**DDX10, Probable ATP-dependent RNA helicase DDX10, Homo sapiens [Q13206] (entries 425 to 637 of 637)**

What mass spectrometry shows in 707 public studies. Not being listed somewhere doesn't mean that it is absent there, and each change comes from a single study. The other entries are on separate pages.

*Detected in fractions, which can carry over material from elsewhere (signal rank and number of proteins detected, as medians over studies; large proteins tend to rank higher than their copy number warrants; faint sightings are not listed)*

glioblastoma cells, mitochondria-associated membranes: #1600 of 7500 (1 study)
rhabdomyosarcoma cells, membranes: #1300 of 4500 (1 study)
metastatic melanoma tissue, extracellular vesicles: #1500 of 6000 (1 study)
MDA-MB-231 cells, nucleus: #1400 of 4600 (1 study)

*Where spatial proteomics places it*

nucleus: U2OS cells, NCI-H1568 cells, NCI-H1975 cells, NCI-H2009 cells, NCI-H727 cells, Flp-In 293 cells, SGBS preadipocytes, THP-1 cells, CFBE41o- cells
nucleus, including nucleolus: HCC827 cells, MCF7 cells, NCI-H322 cells, U251 cells

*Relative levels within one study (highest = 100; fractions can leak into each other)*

pleura cancer cell lines 100, biliary tract cancer cell lines 81, pancreas cancer cell lines 75, ovary cancer cell lines 72, down to prostate cancer cell lines 45
induced pluripotent stem cells 100, embryoid bodies 91, foreskin fibroblasts 46
ME-1 cells 100, KG-1a cells 78, PLB-985 cells 75, HEL92.1.7 cells 65, down to THP-1 cells 23
SU.86.86 cells 100, KYSE-270 cells 63, TT cells 28, COR-L24 cells 18
induced pluripotent stem cells 100, iPSC-derived endothelial cells 16, HUVEC 16
HCT116 cells 100, U2OS cells 74, HEK293T cells 70, RPE1 cells 45
HuH-1 cells 100, HLE cells 95, SNU-182 cells 91, HuH-6 cells 87, down to SNU-387 cells 28
Jurkat cells 100, BLM cells 99, K562 cells 75, NCI-H1975 cells 74, down to MCF7 cells 39
lung cancer cell lines culture medium 100, colorectal cancer cell lines culture medium 95, pancreatic cancer cell lines culture medium 79, cancer-associated fibroblasts culture medium 49
Panc 10.05 cells 100, PANC-1 cells 87, MIA PaCa-2 cells 86, AsPC-1 cells 51, down to HPAC cells 40
HuH-1 cells 100, HLE cells 94, SNU-182 cells 90, Huh-6 cells 87, down to SNU-387 cells 28

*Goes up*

EBV infection (2 days) vs uninfected, in primary B cells isolated from human peripheral blood and cultured: 2.4-fold (n=3)
EBV infection (4 days) vs uninfected, in primary B cells isolated from human peripheral blood and cultured: 2-fold (n=3)
EBV infection (7 days) vs uninfected, in primary B cells isolated from human peripheral blood and cultured: 1.7-fold (n=3)
EBV infection (14 days) vs uninfected, in primary B cells isolated from human peripheral blood and cultured: 1.4-fold (n=3)
EBV infection (28 days) vs uninfected, in primary B cells isolated from human peripheral blood and cultured: 1.5-fold (n=3)
BT-549 triple-negative breast cancer cells vs non-tumorigenic MCF-10A cells, in human BT-549 breast cancer cells vs human MCF-10A breast epithelial cells: 1.5-fold (n=9)
invasive carcinoma vs FOXJ1-negative epithelium, in laser-microdissected epithelial cells from human fallopian tube lesions and high-grade serous carcinoma: 2-fold (n=6)
5 µM FRB44 vs untreated, in patient-derived GNS166 glioma stem cells cultured as adherent neural stem cell cultures: 1.6-fold (n=4)
5 µM FRB56 vs untreated, in patient-derived GNS166 glioma stem cells cultured as adherent neural stem cell cultures: 2-fold (n=4)
HCMV infection (48 h) vs mock, in wild-type cells, in human HFF-1 foreskin fibroblasts: 2.1-fold (n=4)
HCMV infection (72 h) vs mock, in wild-type cells, in human HFF-1 foreskin fibroblasts: 3.4-fold (n=4)
HCMV infection (48 h) vs mock, in ZAP knockout cells, in human HFF-1 foreskin fibroblasts: 1.9-fold (n=4)
HCMV infection (72 h) vs mock, in ZAP knockout cells, in human HFF-1 foreskin fibroblasts: 2.6-fold (n=4)
narciclasine (24 h) vs DMSO, in human HMC3 microglial cells: 1.5-fold (n=3)
iPSC 201B7 vs parental dermal fibroblasts, in human induced pluripotent stem cells 201B7 vs human dermal fibroblasts HDF1388 in culture: 3.8-fold (n=3)
stimulation (anti-CD3/CD28, IL-12, IL-18, 18 h) vs IL-2 only, in IL-2 expanded human MAIT cells isolated from blood and cultured: 1.8-fold (n=4)
CREB knockdown vs control, in human neuroblastoma cells: 2.1-fold (n=3)
PRLX-93936 (500 nM, 10 h) vs DMSO, in human PANC-1 pancreatic cancer cells: 1.6-fold (n=3)
signet ring carcinoma cells vs non-cancerous epithelial cells, in laser-microdissected cells from formalin-fixed prostate tissue of a patient with signet ring cell carcinoma: 2.2-fold (n=3)
H2O2 (60 min) vs untreated, in chromatin fraction of human U2OS cells: 1.5-fold (n=4)
1 mM glyoxal (48 h) vs untreated, in primary human umbilical vein endothelial cells (HUVEC): 1.5-fold (n=4)
TBXT-inhibiting DARPin D4 vs control DARPin E3_5, both with non-targeting sgRNA, in human UM-Chor1 chordoma cells expressing Cas9: 1.6-fold (n=3)
TBXT-inhibiting DARPin D4 vs control DARPin E3_5, both with IGFBP3 knockout, in human UM-Chor1 chordoma cells expressing Cas9: 1.6-fold (n=3)

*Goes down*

osteogenic induction for 14 days vs growth medium (day 0), mock control cells, in human ASC/TERT1 adipose-derived mesenchymal stem cells carrying an empty vector: 2-fold (n=3)
day 43 vs day 0 of differentiation, in human cerebral organoids derived from stem cells: 2.1-fold (n=4)
day 70 vs day 0 of differentiation, in human cerebral organoids derived from stem cells: 2.4-fold (n=4)
day 120 vs day 0 of differentiation, in human cerebral organoids derived from stem cells: 2.4-fold (n=4)
1% O2 vs 20% O2 for 7 days, in primary human coronary artery endothelial cells cultured for 7 days: 1.5-fold (n=5)
cortical organoids (IDMA medium) vs undifferentiated iPSCs, in 10-week cortical organoids differentiated from human induced pluripotent stem cells vs human induced pluripotent stem cells (UCLiOO017-A-1 line): 8-fold (n=3)
14 days of differentiation (PBS) vs undifferentiated, in human neural stem cells differentiated in culture for 14 days vs human neural stem cells in culture: quantified only in undifferentiated (n=3)
embryoid body differentiation vs undifferentiated stem cells, in embryoid bodies differentiated from human HS980 embryonic stem cells vs human HS980 embryonic stem cells: 1.4-fold (n=3)
polychromatophilic stage vs late basophilic stage, in FACS-sorted erythroid cells from in vitro differentiation of human CD34+ hematopoietic stem and progenitor cells: 1.6-fold (n=4)
orthochromatic stage vs polychromatophilic stage, in FACS-sorted erythroid cells from in vitro differentiation of human CD34+ hematopoietic stem and progenitor cells: 1.8-fold (n=4)
YRDC knockdown vs control knockdown, both in high threonine medium, in human GSC456 glioblastoma stem cells: 1.6-fold (n=4)
Httex1 72Q vs Httex1 16Q, in urea-soluble insoluble fraction of human HEK293 cells transfected with huntingtin exon 1 constructs: 2.2-fold (n=3)
E326K GCase overexpression vs empty vector, in human Flp-In T-REx HEK293 cells inducibly expressing V5-FLAG-tagged GCase or empty vector: 1.4-fold (n=2)
doxycycline induction of GFP-TDP-43 wild type vs uninduced, in human HEK-293 cells with a doxycycline-inducible GFP-TDP-43 wild type transgene: 1.5-fold (n=4)
chronic heat stress 39 °C for 4 days vs 37 °C, Hsp90α knockout, in human HEK293T cells: 1.6-fold (n=3)
chronic heat stress 39 °C for 4 days vs 37 °C, Hsp90β knockout, in human HEK293T cells: 1.7-fold (n=3)
miR-34a vs negative control siRNA, in human HEK293T cells: 1.3-fold (n=5)
abasic-modified miR-34a vs negative control siRNA, in human HEK293T cells: 1.3-fold (n=5)
cysteine-free medium vs complete medium (24 h), in human HEK293T cells: 2.4-fold (n=4)
MG132 vs DMSO in cysteine-free medium, in human HEK293T cells: 1.8-fold (n=4)
HK83 Δtle5 Δglh vs wild-type HK83, both with A. actinomycetemcomitans JP2, in immortalized human gingival keratinocyte HGEK-16 cells: 1.9-fold (n=6)
sodium butyrate (0.5 mM, 5 days) vs undifferentiated, in human HL-60 clone 15 cells: 1.9-fold (n=4)
sodium butyrate plus IL-5 (5 days) vs undifferentiated, in human HL-60 clone 15 cells: 2-fold (n=4)
Inflachromene (5 days) vs untreated, in proliferative early-passage human IMR90 lung fibroblasts: 1.6-fold (n=3)
DMAG-17 (3 days) vs untreated, in proliferative early-passage human IMR90 lung fibroblasts: 1.5-fold (n=3)
serum starvation (0.01% FBS, 1 day) vs complete medium, in proliferative early-passage human IMR90 lung fibroblasts: 1.5-fold (n=3)
induced hepatocytes vs iPSCs, both control, in induced hepatocytes differentiated from human iPSCs in culture vs human induced pluripotent stem cells: 1.8-fold (n=5)
Ngn2-induced neurons (18 days) vs hiPSCs, in human hiPSC-derived Ngn2-induced neurons vs human hiPSCs: 3.6-fold (n=2)
day 1 vs day 0 of neuronal differentiation, in H9 human embryonic stem cells differentiating into induced neurons by NGN2 induction: 1.3-fold (n=2)
day 2 vs day 0 of neuronal differentiation, in H9 human embryonic stem cells differentiating into induced neurons by NGN2 induction: 1.6-fold (n=2)
day 4 vs day 0 of neuronal differentiation, in H9 human embryonic stem cells differentiating into induced neurons by NGN2 induction: 1.9-fold (n=2)
day 6 vs day 0 of neuronal differentiation, in H9 human embryonic stem cells differentiating into induced neurons by NGN2 induction: 2.3-fold (n=2); this study has 3 more such comparisons
day 7 of neuronal induction vs undifferentiated iPSCs, in human iPSC-derived cells carrying doxycycline-inducible NGN2, cultured feeder-free: 4.1-fold (n=3)
day 14 of neuronal induction vs undifferentiated iPSCs, in human iPSC-derived cells carrying doxycycline-inducible NGN2, cultured feeder-free: 4-fold (n=3)
day 60 vs day 5 of maturation, cTnC D65A mutant, in human iPSC-derived cardiomyocytes: 12-fold (n=3)
iPSC-derived endothelial cells (day 21) vs undifferentiated iPSCs, in human iPSC-derived endothelial cells vs human induced pluripotent stem cells: 5.6-fold (n=3)
day 17 of differentiation vs day 0, in human induced pluripotent stem cells differentiated into keratinocytes in culture: 2.9-fold (n=5)
day 7 of neuronal differentiation vs undifferentiated iPSCs, in human KOLF2.1J iPSCs differentiated into neurons in culture: 2.1-fold (n=5)
day 10 of neuronal differentiation vs undifferentiated iPSCs, in human KOLF2.1J iPSCs differentiated into neurons in culture: 4.2-fold (n=5)
day 14 of neuronal differentiation vs undifferentiated iPSCs, in human KOLF2.1J iPSCs differentiated into neurons in culture: 5.6-fold (n=5)
day 21 of neuronal differentiation vs undifferentiated iPSCs, in human KOLF2.1J iPSCs differentiated into neurons in culture: 5.2-fold (n=5)
day 28 of neuronal differentiation vs undifferentiated iPSCs, in human KOLF2.1J iPSCs differentiated into neurons in culture: 5.5-fold (n=5)
day 13 of differentiation vs day 0 iPSCs, in human Ff-I01 iPSCs differentiated into hepatocyte-like cells in 2D culture: 1.5-fold (n=3)
day 17 of differentiation vs day 0 iPSCs, in human Ff-I01 iPSCs differentiated into hepatocyte-like cells in 2D culture: 1.7-fold (n=2)
day 21 of differentiation vs day 0 iPSCs, in human Ff-I01 iPSCs differentiated into hepatocyte-like cells in 2D culture: 2-fold (n=3)
apical-out suspension culture vs Matrigel culture, both in differentiation medium for 6 days, in human jejunal enteroids derived from adult stem cells: 5.8-fold (n=4)
PMA vs untreated, in SNORD127-inactivated cells, in human K562 cells with SNORD127 gene inactivated: 1.8-fold (n=3)
PMA vs untreated, in SNORD91A-inactivated cells, in human K562 cells with SNORD91A gene inactivated: 1.6-fold (n=4)
ATP6V1E1 knockdown vs non-targeting control, in lysosomes isolated by Lyso-IP from human K562 CRISPRi cells (total lysosomal extract): 3.4-fold (n=3)
TGF-β1 (48 h) vs untreated, in culture medium of human kidney PDGFRβ+ mesenchymal cells: 1.5-fold (n=3)
TGF-β1 (72 h) vs untreated, in culture medium of human kidney PDGFRβ+ mesenchymal cells: 1.6-fold (n=3)
10 nM R1881 vs ethanol vehicle, in human LNCaP cells grown in charcoal-stripped serum medium: 2-fold (n=3)
day 15 of differentiation vs day 0, wild type, in human LUHMES cells differentiated towards neurons in culture: 5.7-fold (n=3)
TGF-β1 (10 days) vs untreated, in human MCF10A cells: 1.5-fold (n=2)
long-term estrogen-deprived (LTED) vs parental, both serum-starved and unstimulated, in human MCF7 breast cancer cells: 1.5-fold (n=3)
palbociclib (7 days) vs DMSO, in serum-containing medium, in human MDA-MB-231 breast cancer cells: 2.2-fold (n=2)
palbociclib (7 days) vs DMSO, serum-free medium for the last 24 h, in human MDA-MB-231 breast cancer cells: 1.7-fold (n=3)
actinomycin D (18 h) vs untreated, in human MDA-MB-231 breast cancer cells: 4.3-fold (n=5)
wheldone (1 µM, 24 h) vs DMSO, in human OV231 ovarian cancer cells: 1.8-fold (n=3)
wheldone (1 µM, 24 h) vs DMSO, in human OV81.2 ovarian cancer cells: 1.8-fold (n=3)
wheldone (1 µM, 24 h) vs DMSO, in human OVCAR3 ovarian cancer cells: 1.5-fold (n=3)
RMC-7977 (168 h) vs DMSO, in human PANC-1 pancreatic cancer cells: 1.6-fold (n=3)
5 uM brequinar (24 h) vs DMSO, in human PaTu-8902 pancreatic cancer cells: 1.5-fold (n=3)
500 nM brequinar (7 days) vs DMSO, in human PaTu-8902 pancreatic cancer cells: 1.7-fold (n=3)
5 uM brequinar (7 days) vs DMSO, in human PaTu-8902 pancreatic cancer cells: 2.4-fold (n=3)
5 uM brequinar (24 h) vs DMSO, in human PaTu-8988T pancreatic cancer cells: 1.9-fold (n=3)
day 3 vs day 0 of neuronal induction, 2D culture, in human ReNcell neural stem cells differentiated into neurons: 2.3-fold (n=2)
day 8 vs day 0 of neuronal induction, 2D culture, in human ReNcell neural stem cells differentiated into neurons: 2.6-fold (n=2)
day 18 vs day 0 of neuronal induction, 2D culture, in human ReNcell neural stem cells differentiated into neurons: 2.1-fold (n=2)
6 h recovery vs no recovery after 1.75 mM formaldehyde, wild type, in DNA-cross-linked proteins purified (PxP) from human RPE1 cells: quantified only in WT 0 h (n=3)
CTCF degradation by IAA (24 h) vs untreated, in human SEM B-cell acute lymphoblastic leukemia cells carrying an auxin-inducible degron on CTCF: 1.4-fold (n=3)
CTCF degradation by IAA (48 h) vs untreated, in human SEM B-cell acute lymphoblastic leukemia cells carrying an auxin-inducible degron on CTCF: 1.6-fold (n=3)
10 µM TCBPS vs DMSO (8 days), in in vitro differentiated human SGBS adipocytes: 1.6-fold (n=4)
differentiated vs undifferentiated, wild type, in human SH-SY5Y neuroblastoma cells: 2.1-fold (n=3)
retinoic acid in 3% FBS for 6 days vs undifferentiated, in human SH-SY5Y neuroblastoma cells: 1.6-fold (n=3)
3D culture vs 2D culture, in human SK-HEP-1 hepatocellular carcinoma cells: 1.5-fold (n=4)
8 days vs 0 min of differentiation, in human pluripotent stem cells differentiating into cerebral organoids: 1.3-fold (n=4)
oxaliplatin vs untreated, both with OGT knockdown, in human SW620 colorectal cancer cells: quantified only in siOGT (n=3)
DON vs untreated, in human U937 promonocytic cells: 1.4-fold (n=3)
DON plus prostratin vs untreated, in human U937 promonocytic cells: 1.4-fold (n=3)
aging vs control, in human WI-38 fibroblast cells: 2.1-fold

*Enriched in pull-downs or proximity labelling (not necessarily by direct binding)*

anti-SND1 pull-down vs IgG, uninfected cells, in co-immunoprecipitations from human A549-ACE2 cells: 2.2-fold (n=2)
mutant GFP-ELOF1 pull-down vs GFP alone, after UV, in GFP pull-downs from chromatin-enriched fractions of human cells: quantified only in ELOF1 mutant UV (n=4)
guanidine-extracted ECM-enriched fraction vs tissue lysis buffer soluble fraction, in engineered vascular tissues (fibrin-based 3D hydrogels) from primary human aortic smooth muscle cells, deglycosylated: 5.1-fold (n=7)
ADAR1 p110 wild-type bait vs GFP control bait, no interferon, in tagged-bait pull-downs from human Flp-In T-REx 293 cells: quantified only in p110 WT untreated (n=3)
ADAR1 p110 wild-type bait vs GFP control bait, interferon treated, in tagged-bait pull-downs from human Flp-In T-REx 293 cells: quantified only in p110 WT IFN (n=3)
ADAR1 p150 wild-type bait vs GFP control bait, interferon treated, in tagged-bait pull-downs from human Flp-In T-REx 293 cells: quantified only in p150 WT IFN (n=3)
BirA-ADAR1 p110 vs BirA-GFP, both interferon alpha 2a treated, in BioID proximity-labeling pull-downs from human Flp-In T-REx 293 cells: quantified only in p110 IFN (n=3)
BirA-ADAR1 p110 vs BirA-GFP, both poly(I:C) treated, in BioID proximity-labeling pull-downs from human Flp-In T-REx 293 cells: 8.7-fold (n=3)
BirA-ADAR1 p110 EAA mutant vs BirA-GFP, both interferon alpha 2a treated, in BioID proximity-labeling pull-downs from human Flp-In T-REx 293 cells: quantified only in p110 EAA IFN (n=3)
BirA-ADAR1 p110 EAA mutant vs BirA-GFP, both poly(I:C) treated, in BioID proximity-labeling pull-downs from human Flp-In T-REx 293 cells: 2-fold (n=3)
DDX5 IP vs IgG IP, mock-infected, in anti-DDX5 immunoprecipitates from human HCT116 cells: quantified only in Mock DDX5 (n=2)
DDX5 IP vs IgG IP, SINV-infected, in anti-DDX5 immunoprecipitates from human HCT116 cells: quantified only in SINV DDX5 (n=3)
anti-IGF2BP3 pull-down vs control IgG, tunicamycin, in anti-IGF2BP3 or control IgG immunoprecipitates from human HCT116 cells: 25-fold (n=3)
anti-IGF2BP3 pull-down with RNase wash vs control IgG, DMSO vehicle, in anti-IGF2BP3 or control IgG immunoprecipitates from human HCT116 cells: 27-fold (n=3)
UTP4-GFP pull-down vs control, in anti-GFP pull-downs from human HCT116 cells: 5.7-fold (n=3)
RPS3A-GFP pull-down vs untagged control, in anti-GFP pull-downs from human HCT116 cells: 2.8-fold (n=3)
TSR1-GFP pull-down vs untagged control, in anti-GFP pull-downs from human HCT116 cells: 2.2-fold (n=3)
ZCCHC4-GFP pull-down vs GFP alone, in anti-GFP pull-downs from human HEK293 cells expressing ZCCHC4-GFP vs anti-GFP pull-downs from human HEK293 cells expressing GFP: quantified only in ZCCHC4-GFP (n=6)
wild-type FUBI-eS30-StHA pull-down vs HASt-GFP pull-down, in StrepTactin pull-downs from human HEK293 Flp-In T-REx cells: quantified only in FUBI-eS30 WT (n=3)
G73,74A FUBI-eS30-StHA pull-down vs HASt-GFP pull-down, in StrepTactin pull-downs from human HEK293 Flp-In T-REx cells: quantified only in G73,74A mutant (n=3)
G74V FUBI-eS30-StHA pull-down vs HASt-GFP pull-down, in StrepTactin pull-downs from human HEK293 Flp-In T-REx cells: quantified only in G74V mutant (n=3)
full-length RNPS1-TurboID vs NLS-TurboID control, in streptavidin pull-downs of biotinylated proteins from human HEK293 Flp-In T-REx cells expressing FLAG-TurboID constructs: 2.5-fold (n=4)
full-length RNPS1-UltraID vs NLS-UltraID control, in streptavidin pull-downs of biotinylated proteins from human HEK293 Flp-In T-REx cells expressing Myc-UltraID constructs: quantified only in RNPS1 full-length (n=4)
EHMT2-BirA*Flag pull-down vs BirA*Flag alone, in streptavidin pull-downs from human HEK293 cells: 5.9-fold (n=3)
tLT330-BirA*Flag pull-down vs BirA*Flag alone, in streptavidin pull-downs from human HEK293 cells: 4-fold (n=3)
BirA-RAD18 vs BirA control, both UV-exposed with biotin, in streptavidin pull-downs from human HEK-293 cells expressing AP-ubiquitin and BirA constructs: 2.2-fold (n=3)
organic solvent extraction followed by Ti4+-IMAC capture vs total cell lysate, in human 293T cells: 28-fold (n=3)
organic solvent extraction of cross-linked nucleic acid-protein complexes vs total cell lysate, in human 293T cells: 4.3-fold (n=3)
DDX21 wild-type BioID vs GFP BioID control, in BioID proximity-labeling samples from human HEK293T cells: 8.3-fold (n=3)
ZBTB11-GFP pull-down vs GFP alone, in anti-GFP chromatin pull-downs from human HEK293T cells with doxycycline-induced GFP-tagged protein: quantified only in ZBTB11-GFP (n=2)
TurboID-FOXD1 pull-down vs TurboID alone, in streptavidin pull-downs from human 293T cells expressing TurboID: 3.4-fold (n=3)
FLAG-SpCas9 wild type pull-down vs FLAG empty vector, in anti-FLAG pull-downs from human HEK293T cells: 6.7-fold (n=3)
FLAG-SpCas9 EAAE mutant pull-down vs FLAG empty vector, in anti-FLAG pull-downs from human HEK293T cells: 3-fold (n=2)
anti-DCAF1 pull-down vs IgG pull-down, VPR08 (300)-treated cells, in immunoprecipitates from human JJN3 myeloma cells: 2.1-fold (n=3)
ARNTL pull-down vs IgG, cells in FBS, in RIME pull-downs from human LNCaP prostate cancer cells: quantified only in ARNTL FBS (n=4)
His6-Max pull-down vs His6-GFP control pull-down, in His6-tagged bait pull-downs on m-IMAC columns from human MCF-7 cell lysate: 3.3-fold (n=3, technical repeats)
EVI1 IP vs IgG IP, in 4x PLASS control cells, in anti-EVI1 immunoprecipitates from nuclear lysates of human MUTZ3 cells vs IgG control immunoprecipitates from nuclear lysates of human MUTZ3 cells: quantified only in EVI1 IP PLASS (n=3)
EVI1 IP vs IgG IP, in 4x PLDLS cells, in anti-EVI1 immunoprecipitates from nuclear lysates of human MUTZ3 cells vs IgG control immunoprecipitates from nuclear lysates of human MUTZ3 cells: quantified only in EVI1 IP PLDLS (n=3)
GFP-FAM111A wild type with doxycycline vs no doxycycline, in GFP-Trap pull-downs from human U2OS cells with doxycycline-inducible GFP-FAM111 constructs: 5.1-fold (n=3)

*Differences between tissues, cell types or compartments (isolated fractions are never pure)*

late vs early endosomes, infected without amphotericin B, in Homo sapiens A549 cells: 2.1-fold lower (n=3)
CAF secretome vs colorectal cancer cell secretome, in Homo sapiens culture medium: 1.6-fold lower (n=9)
cancer-associated fibroblasts vs cancer cell lines, in Homo sapiens: 2-fold lower (n=3)
nucleus vs cytosol, resting cells, in Homo sapiens CD4+ T cells: 8.4-fold higher (n=3)
FOXJ1-positive vs FOXJ1-negative epithelium, in laser-microdissected epithelial cells from human fallopian tube lesions and high-grade serous carcinoma: 1.7-fold lower (n=25)
fibroblasts vs iPSCs, in Homo sapiens: 2.2-fold lower (n=3)
foreskin fibroblasts vs HS980 embryonic stem cells, in Homo sapiens: 1.5-fold lower (n=3)
HCT116 vs HCT15 cells, both with BSA vehicle, in Homo sapiens: 1.9-fold higher (n=6)
nuclear fraction vs cytoplasmic fraction, in Homo sapiens HEK293F cells: 14-fold higher (n=4)
microsomes vs cell lysate, in human HEK293T cells expressing cleavable epitope-tagged REEP5: 1.5-fold higher (n=3)
microsomes vs cell lysate, in human HEK293T cells expressing cleavable epitope-tagged SEC61b: 1.9-fold higher (n=3)
HLE cells vs PH5CH hepatocytes, in Homo sapiens: 1.9-fold higher (n=3)
HUVECs vs iPSCs, in Homo sapiens: 6.2-fold lower (n=3)
nucleus vs whole cell input, in human neural stem cells: 1.9-fold higher (n=4)
nucleus vs cytosol, in human neural stem cells: 1.9-fold higher (n=4)

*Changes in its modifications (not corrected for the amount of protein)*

K531 acetylation (Q13206): HDAC3 knockout with catalytically inactive HDAC3 vs wild type, in human HAP1 cells: 1.6-fold higher (n=3)
S539 phosphorylation (Q13206): 30 min anti-IgM stimulation vs unstimulated, both with DMSO solvent, in human BL-2 Burkitt lymphoma cells: 1.4-fold higher (n=2)
S539 phosphorylation (Q13206): Salmonella infection (30 min) vs uninfected, in human HCT116 cells: 1.6-fold higher (n=3)
S539 phosphorylation (Q13206): Salmonella infection for 2 h vs 30 min, in human HCT116 cells: 1.8-fold lower (n=3)
S539 phosphorylation (Q13206): glucagon vs vehicle, in human hepatocellular carcinoma cells, phosphopeptide-enriched: 4.5-fold higher (n=4)
S539 phosphorylation (Q13206): cisplatin for 24 h vs untreated, V5-CT45 cells, in human OVCAR5 ovarian cancer cells: quantified only in CT45 untreated (n=4)
S539 phosphorylation (Q13206): 8 days vs 0 min of differentiation, in human pluripotent stem cells differentiating into cerebral organoids: 1.3-fold lower (n=4)
S539 phosphorylation (Q13206): LB-100 (4 µM, 12 h) vs untreated, in human SW-480 colorectal adenocarcinoma cells: 2.1-fold higher (n=4)
S7 phosphorylation (Q13206): MRTX1257 (24 h) vs DMSO, in human NCI-H358 lung cancer cells: 1.4-fold lower (n=4)
S7 phosphorylation (Q13206): cardiac progenitor cell EVs (30 min) vs PBS, in human HMEC-1 microvascular endothelial cells: 1.6-fold higher (n=3)
S7 phosphorylation (Q13206): calcium ionophore-derived EVs (30 min) vs PBS, in human HMEC-1 microvascular endothelial cells: 1.9-fold higher (n=3)
S7 phosphorylation (Q13206): MRTX1257 (24 h) vs DMSO, in human MIA PaCa-2 pancreatic cancer cells: 2-fold lower (n=4)
S7 phosphorylation (Q13206): DYRK1B-SFB overexpression (doxycycline, 36 h) vs DYRK1B control line, in human RPE1 epithelial cells: 1.7-fold lower (n=2)
S7 phosphorylation (Q13206): 4 days vs 0 min of differentiation, in human pluripotent stem cells differentiating into cerebral organoids: 1.4-fold lower (n=4)
S7 phosphorylation (Q13206): 8 days vs 0 min of differentiation, in human pluripotent stem cells differentiating into cerebral organoids: 1.6-fold lower (n=4)
S7 phosphorylation (Q13206): MRTX1257 (24 h) vs DMSO, in human SW837 colorectal cancer cells: 1.4-fold lower (n=4)
S829 phosphorylation (Q13206): vvDD-IL2 vaccinia virus infection vs mock, in human PANC-1 pancreatic carcinoma cells: 1.4-fold higher (n=4)
S831 phosphorylation (Q13206): 30 min anti-IgM stimulation vs unstimulated, both with DMSO solvent, in human BL-2 Burkitt lymphoma cells: 2.3-fold higher (n=2)
S831 phosphorylation (Q13206): 10% serum (10 min) vs untreated, in human BT-474 cells: 2.8-fold higher (n=4)
S831 phosphorylation (Q13206): 10% serum (10 min) vs untreated, in human cardiac myocytes (HCM) in culture: 4.8-fold higher (n=4)
S831 phosphorylation (Q13206): VEGFA (15 min) vs untreated, in human coronary artery endothelial cells in culture: 6.2-fold higher (n=4)
S831 phosphorylation (Q13206): 10% serum (10 min) vs untreated, in human DLD-1 cells: 4.9-fold higher (n=4)
S831 phosphorylation (Q13206): MRTX1257 (24 h) vs DMSO, in human NCI-H358 lung cancer cells: 1.5-fold lower (n=4)
S831 phosphorylation (Q13206): 10% serum (10 min) vs untreated, in human HaCaT cells: 3.7-fold higher (n=4)
S831 phosphorylation (Q13206): Salmonella infection (30 min) vs uninfected, in human HCT116 cells: 2-fold higher (n=3)
S831 phosphorylation (Q13206): Salmonella infection for 2 h vs 30 min, in human HCT116 cells: 1.9-fold lower (n=3)
S831 phosphorylation (Q13206): 10% serum (10 min) vs untreated, in human HepG2 cells: 2.9-fold higher (n=4)
S831 phosphorylation (Q13206): EGF 5 nM (10 min) vs unstimulated in TAMR cells, in human MCF7 breast cancer cells: 13-fold higher (n=3)
S831 phosphorylation (Q13206): 10% serum (10 min) vs untreated, in human MIA PaCa-2 cells: 1.7-fold higher (n=4)
S831 phosphorylation (Q13206): 10% serum (10 min) vs untreated, in human ML-1 cells: 2.6-fold higher (n=4)
S831 phosphorylation (Q13206): vvDD-IL2 vaccinia virus infection vs mock, in human PANC-1 pancreatic carcinoma cells: 1.5-fold higher (n=4)
S831 phosphorylation (Q13206): DYRK1B-SFB overexpression (doxycycline, 36 h) vs DYRK1B control line, in human RPE1 epithelial cells: 1.4-fold lower (n=2)
S831 phosphorylation (Q13206): SCF (8 min) vs untreated, in human skin-derived mast cells cultured from skin: quantified only in SCF 8 min (n=3)
S831 phosphorylation (Q13206): SCF (8 min) vs untreated, in human skin-derived mast cells cultured from foreskin tissue: quantified only in SCF 8 min (n=3)
S831 phosphorylation (Q13206): 8 days vs 0 min of differentiation, in human pluripotent stem cells differentiating into cerebral organoids: 1.5-fold lower (n=4)
S831 phosphorylation (Q13206): LB-100 (4 µM, 12 h) vs untreated, in human SW-480 colorectal adenocarcinoma cells: 4.1-fold higher (n=4)
S831 phosphorylation (Q13206): MRTX1257 (24 h) vs DMSO, in human SW837 colorectal cancer cells: 1.5-fold higher (n=4)
T577 phosphorylation (Q13206): DYRK1B-SFB overexpression (doxycycline, 36 h) vs DYRK1B control line, in human RPE1 epithelial cells: 1.5-fold lower (n=2)